prl65, Putative primary metabolism protein prl65 in Schizosaccharomyces pombe [G2TRL4]

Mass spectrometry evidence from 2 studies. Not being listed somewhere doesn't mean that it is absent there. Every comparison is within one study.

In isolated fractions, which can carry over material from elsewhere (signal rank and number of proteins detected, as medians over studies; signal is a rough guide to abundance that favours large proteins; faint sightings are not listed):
• cultured cells, culture medium [#340 of 2800 (1 study)]

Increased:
• Schizosaccharomyces pombe whole-cell lysates; phosphate-free medium for 4 h vs before starvation: 2.2x
• Schizosaccharomyces pombe whole-cell lysates; phosphate-free medium for 8 h vs before starvation: 7.7x
• Schizosaccharomyces pombe whole-cell lysates; phosphate-free medium for 12 h vs before starvation: 9.6x
• Schizosaccharomyces pombe whole-cell lysates; phosphate-free medium for 24 h vs before starvation: 10x